Homo sapiens Beta-crystallin A2 (CRYBA2)

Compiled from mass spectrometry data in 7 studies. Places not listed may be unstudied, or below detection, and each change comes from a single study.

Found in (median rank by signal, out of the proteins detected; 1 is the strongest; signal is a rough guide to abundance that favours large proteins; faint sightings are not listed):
* lens: rank 27 of 880 (2 studies, 16 to 38)
* anterior lens capsule: rank 160 of 5500 (1 study)
* pancreatic islets: rank 1600 of 6900 (1 study)
* teratoma: rank 1600 of 3400 (1 study)
* Merkel cell carcinoma xenograft tumor (Homo sapiens with Mus musculus): rank 6900 of 11000 (1 study)

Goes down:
* human NCI-H660 cells | compound T (48 h) vs DMSO | quantified only in H660 DMSO (n=3)

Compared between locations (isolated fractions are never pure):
* Homo sapiens | islets vs exocrine tissue, non-pregnant | quantified only in islet control (n=6)